## Zfp318 – Zinc finger protein 318 in Rattus norvegicus

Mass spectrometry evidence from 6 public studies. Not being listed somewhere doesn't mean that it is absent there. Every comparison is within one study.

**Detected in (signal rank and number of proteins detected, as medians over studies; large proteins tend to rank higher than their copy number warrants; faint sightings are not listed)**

• spermatocytes	no. 450 of 4300 (1 study)
• spermatids	no. 710 of 4200 (1 study)
• heart primordium	no. 2700 of 7200 (1 study)
• Sertoli cells	no. 2300 of 4400 (1 study)
• primitive heart tube	no. 3200 of 7100 (1 study)
• cultured neuronal cells	no. 4100 of 6300 (1 study)
• INS-1E cells	no. 7100 of 10000 (1 study)

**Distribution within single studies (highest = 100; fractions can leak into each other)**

• fractions of INS-1E cells: nucleus 100, membranes 20, whole 15

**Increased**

• neonatal rat ventricular myocytes in culture | Tbx18 transduction vs GFP transduction | 1.4x (n=5)

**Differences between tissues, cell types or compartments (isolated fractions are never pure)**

• Rattus norvegicus INS-1E cells | nucleus vs total lysate | 6.2x higher (n=3)

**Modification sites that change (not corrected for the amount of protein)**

• S1029 phosphorylation (F1M0H0): differentiated rat L6 myotubes | thapsigargin vs untreated | quantified only in thapsigargin (n=4)
• S86 and/or S88 phosphorylation (F1M0H0): differentiated rat L6 myotubes | hyperosmotic stress vs untreated | 4.5x lower (n=3)